## Escherichia coli Endonuclease-1 (endA) [P25736]

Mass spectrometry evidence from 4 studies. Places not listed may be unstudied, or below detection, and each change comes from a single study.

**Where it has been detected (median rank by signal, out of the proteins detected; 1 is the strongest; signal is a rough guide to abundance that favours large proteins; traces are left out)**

* cultured cells: no. 1300 of 2200 (2 studies)

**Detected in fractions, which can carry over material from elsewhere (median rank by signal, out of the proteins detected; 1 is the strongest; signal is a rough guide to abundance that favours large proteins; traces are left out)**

* cultured cells, extracellular vesicles: no. 160 of 580 (1 study)

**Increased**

* Escherichia coli ATCC 25922 grown to early stationary phase in Mueller-Hinton broth | nitroxoline-resistant mutant M7 vs wild type | 3.8x (n=4)
* Escherichia coli ATCC 25922 grown to early stationary phase in Mueller-Hinton broth | nitroxoline-resistant mutant M10 vs wild type | 3.5x (n=4)